# Zinc finger ZZ-type and EF-hand domain containing 1 (ZZEF1), Sus scrofa [A0A287B0L4]

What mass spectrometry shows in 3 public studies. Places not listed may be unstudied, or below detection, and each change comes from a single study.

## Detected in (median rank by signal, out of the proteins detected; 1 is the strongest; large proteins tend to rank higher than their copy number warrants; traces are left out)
• stomach pylorus | rank 1700 of 3000 (1 study)
• distal colon | rank 2000 of 3200 (1 study)
• duodenum | rank 2100 of 3500 (1 study)
• jejunum | rank 2200 of 3500 (1 study)
• pancreatic ductal organoids | rank 3500 of 8300 (1 study)
• pancreas | rank 3700 of 6000 (1 study)